## RARB Retinoic acid receptor beta, Homo sapiens

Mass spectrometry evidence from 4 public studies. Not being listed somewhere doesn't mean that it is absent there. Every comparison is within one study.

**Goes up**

- day 17 of differentiation vs day 0 [human induced pluripotent stem cells differentiated into keratinocytes in culture]: quantified only in Day 17 (n=5)
- differentiated vs undifferentiated, wild type [human SH-SY5Y neuroblastoma cells]: quantified only in Diff WT (n=3)
- differentiation for 10 days vs undifferentiated, wild type [human SH-SY5Y neuroblastoma cells]: 4x (n=3)

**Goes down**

- alpha variant SARS-CoV-2 (7 days) vs not infected [human Calu-3 lung adenocarcinoma cells]: 1.4x (n=3)
- passage 0 vs day 17 of differentiation [human induced pluripotent stem cells differentiated into keratinocytes in culture]: 2.5x (n=5)